**receptor protein-tyrosine kinase (EPHA4), Macaca mulatta [G7N911]**

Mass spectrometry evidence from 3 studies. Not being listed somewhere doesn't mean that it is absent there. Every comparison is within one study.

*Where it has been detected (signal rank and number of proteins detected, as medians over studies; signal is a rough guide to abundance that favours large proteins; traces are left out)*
cerebrospinal fluid  no. 170 of 750 (1 study)
hippocampus  no. 1400 of 5800 (1 study)
frontal pole  no. 1900 of 6000 (1 study)
superior temporal gyrus  no. 1900 of 6000 (1 study)
supramarginal gyrus  no. 2200 of 6200 (1 study)
skin of back  no. 3700 of 5300 (1 study)
hypothalamus  no. 4000 of 6100 (1 study)

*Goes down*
gestation day 110 vs day 85 [albumin-depleted amniotic fluid from pregnant rhesus macaques]: 1.4-fold (n=7)
gestation day 135 vs day 85 [albumin-depleted amniotic fluid from pregnant rhesus macaques]: 1.7-fold (n=7)